# Proteome changes in human kidney transplant biopsies with T-cell-mediated rejection versus stable grafts

T-cell-mediated rejection occurs when recipient T cells infiltrate the donor kidney's interstitium and tubules, injuring the epithelium. Formalin-fixed, paraffin-embedded biopsies with this diagnosis were compared with biopsies from grafts with stable function by label-free mass spectrometry.

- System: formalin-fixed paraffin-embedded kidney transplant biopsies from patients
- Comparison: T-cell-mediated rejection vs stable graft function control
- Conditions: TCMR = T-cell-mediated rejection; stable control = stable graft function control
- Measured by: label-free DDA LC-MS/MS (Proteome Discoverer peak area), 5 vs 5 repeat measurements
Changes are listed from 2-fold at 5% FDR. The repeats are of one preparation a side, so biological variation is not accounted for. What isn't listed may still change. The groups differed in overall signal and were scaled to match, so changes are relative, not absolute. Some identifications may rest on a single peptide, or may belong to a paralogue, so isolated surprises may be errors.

Of 1072 proteins tested, 18 were higher and 21 lower in “TCMR” than in “stable control”.

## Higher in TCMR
- AKR1B1 – Aldo-keto reductase family 1 member B1 | 12-fold, 2/2 agree, q=0.02
- COL1A2 – Collagen alpha-2(I) chain | 8.5-fold, 5/5 agree, q=0.005
- COL6A3 – Collagen alpha-3(VI) chain | 5.7-fold, 5/5 agree, q=0.002
- S100A9 – Protein S100-A9 | 5.4-fold, 4/4 agree, q=0.05
- OGN – Mimecan | 4.5-fold, 5/5 agree, q=0.03
- GLB1 – Beta-galactosidase | 4.4-fold, 4/4 agree, q=0.04
- HNRNPU – Heterogeneous nuclear ribonucleoprotein U | 4.4-fold, 5/5 agree, q=0.01
- BGN – Biglycan | 4.3-fold, 5/5 agree, q=0.03
- RPS28 – Small ribosomal subunit protein eS28 | 3.6-fold, 3/3 agree, q=0.04
- LMNA – Prelamin-A/C | 2.8-fold, 5/5 agree, q=0.03
- HNRNPA3 – Heterogeneous nuclear ribonucleoprotein A3 | 2.8-fold, 5/5 agree, q=0.02
- H1-2 – Histone H1.2 | 2.6-fold, 5/5 agree, q=0.03
- VIM – Vimentin | 2.2-fold, 5/5 agree, q=0.04

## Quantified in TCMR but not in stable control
- F13A1 – Coagulation factor XIII A chain | 4/5 replicates
- DCN – Decorin | 5/5 replicates
- LTF – Lactotransferrin | 5/5 replicates
- PIGR – Polymeric immunoglobulin receptor | 5/5 replicates
- HYOU1 – Hypoxia up-regulated protein 1 | 4/5 replicates

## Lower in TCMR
- CALB1 – Calbindin | 7.2-fold, 5/5 agree, q=0.02
- CKB – Creatine kinase B-type | 4.3-fold, 5/5 agree, q=0.01
- KHK – Ketohexokinase | 4-fold, 5/5 agree, q=0.01
- ALAD – Delta-aminolevulinic acid dehydratase | 4-fold, 4/4 agree, q=0.008
- HBA1 – Hemoglobin subunit alpha | 3.3-fold, 5/5 agree, q=0.008
- FBP1 – Fructose-1,6-bisphosphatase 1 | 3.2-fold, 5/5 agree, q=0.005
- HBD – Hemoglobin subunit delta | 3.2-fold, 5/5 agree, q=0.02
- HBB – Hemoglobin subunit beta | 3.2-fold, 5/5 agree, q=0.009
- NQO2 – Ribosyldihydronicotinamide dehydrogenase [quinone] | 3-fold, 5/5 agree, q=0.03
- SORD – Sorbitol dehydrogenase | 2.8-fold, 5/5 agree, q=0.03
- PBLD – Phenazine biosynthesis-like domain-containing protein | 2.7-fold, 5/5 agree, q=0.03
- ATP5MG – ATP synthase F(0) complex subunit g, mitochondrial | 2.7-fold, 5/5 agree, q=0.03
- DDC – Aromatic-L-amino-acid decarboxylase | 2.5-fold, 5/5 agree, q=0.04
- CA2 – Carbonic anhydrase 2 | 2.4-fold, 5/5 agree, q=0.03

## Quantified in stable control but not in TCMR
- GK – Glycerol kinase | 5/5 replicates
- MTHFS – 5-formyltetrahydrofolate cyclo-ligase | 4/5 replicates
- GLOD4 – Glyoxalase domain-containing protein 4 | 4/5 replicates
- PGLS – 6-phosphogluconolactonase | 4/5 replicates
- FHIT – Bis(5'-adenosyl)-triphosphatase | 5/5 replicates
- CPPED1 – Serine/threonine-protein phosphatase CPPED1 | 4/5 replicates
- GPD1L – Glycerol-3-phosphate dehydrogenase 1-like protein | 4/5 replicates

Extracellular-matrix proteins (collagens I and VI, biglycan, decorin, mimecan) and inflammatory proteins such as S100-A9, lactotransferrin and factor XIII-A are higher, while tubular proteins such as calbindin, ketohexokinase and fructose-1,6-bisphosphatase are lower, in line with fibrosis, infiltration and tubular injury. BK virus nephropathy biopsies carry a similar shift, so much of this pattern reflects general graft injury rather than something specific to rejection. The lower hemoglobin likely reflects differing blood content of the cores.